# Hex3Cer 34:1;O2

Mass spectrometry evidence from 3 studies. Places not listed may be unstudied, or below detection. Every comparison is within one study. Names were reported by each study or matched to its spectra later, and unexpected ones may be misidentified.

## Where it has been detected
* A375 cells (Homo sapiens) [1 study]
* HCT116 spheroids (Homo sapiens) [1 study]
* HT-29 spheroids (Homo sapiens) [1 study]
* MIA PaCa-2 cells (Homo sapiens) [1 study]

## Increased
* vemurafenib-resistant vs parental, in human A375 melanoma cells: 2.2x (n=4)
* ranolazine vs no ranolazine, in vemurafenib-resistant cells, in human A375 melanoma cells: 3.4x (n=4)